Title: Sus scrofa Fc fragment of IgG receptor and transporter (FCGRT) [A0A287B9U2]

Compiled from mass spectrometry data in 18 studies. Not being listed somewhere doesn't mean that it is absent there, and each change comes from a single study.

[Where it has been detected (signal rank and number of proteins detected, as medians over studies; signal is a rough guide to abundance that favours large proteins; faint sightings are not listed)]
- blood plasma [rank 440 of 1000 (1 study)]
- granulosa cells [rank 990 of 4300 (1 study)]
- liver [rank 1300 of 5600 (1 study)]
- lung [rank 1700 of 6100 (1 study)]
- lung [rank 1500 of 4600 (1 study)]
- breast [rank 1000 of 2200 (1 study)]
- pituitary gland [rank 1800 of 6400 (1 study)]
- anterior pituitary cells [rank 1800 of 6400 (1 study)]
- pancreatic ductal organoids [rank 2500 of 8300 (1 study)]
- proximal colon [rank 1700 of 3500 (1 study)]
- cecum [rank 1800 of 3500 (1 study)]
- airway leukocytes [rank 1600 of 2400 (1 study)]
- right atrium [rank 2400 of 5200 (1 study)]
- longissimus dorsi muscle [rank 2300 of 5100 (1 study)]
- lung lower lobe [rank 2000 of 3200 (1 study)]
- distal colon [rank 2000 of 3200 (1 study)]
- duodenum [rank 2200 of 3500 (1 study)]
- lung upper lobe [rank 2000 of 2900 (1 study)]
- right ventricle [rank 2700 of 5000 (1 study)]
- kidney [rank 2300 of 3300 (1 study)]
- left atrium [rank 2800 of 5200 (1 study)]
- pancreas [rank 3300 of 6500 (2 studies, 2600 to 4000)]
- left ventricle [rank 2900 of 5000 (1 study)]
- jejunum [rank 2400 of 3500 (1 study)]
- endometrium [rank 3000 of 5100 (1 study)]

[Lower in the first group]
- 6 months vs 0 months old, large-body Lijiang pigs — longissimus dorsi muscle of large-body Lijiang pigs — 1.8× (n=3)